Title: Inosine/xanthosine triphosphatase (yjjX) in Escherichia coli

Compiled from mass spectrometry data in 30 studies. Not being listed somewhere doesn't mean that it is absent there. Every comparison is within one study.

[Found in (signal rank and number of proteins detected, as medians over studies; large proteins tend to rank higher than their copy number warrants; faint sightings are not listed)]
* cultured cells	rank 1200 of 2100 (28 studies, middle half 1000 to 1300)
* biofilm	rank 1400 of 2400 (1 study)

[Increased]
* 90 min outgrowth vs stationary phase (0 min) — Escherichia coli K-12 cells growing in LB — 3-fold (n=2)
* hfq deletion vs wild type — Escherichia coli K-12 MG1655 cells grown in Gutnick minimal medium and nitrogen-starved for 24 h — 1.4-fold (n=3)

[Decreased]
* editing-deficient IleRS vs wild-type IleRS, both with clpB deletion and valine added — Escherichia coli K-12 cells — 1.6-fold (n=4)
* editing-deficient IleRS vs wild-type IleRS, both with clpB deletion and norvaline added — Escherichia coli K-12 cells — 1.7-fold (n=4)
* norvaline added vs no addition, editing-deficient IleRS with clpB deletion — Escherichia coli K-12 cells — 1.5-fold (n=4)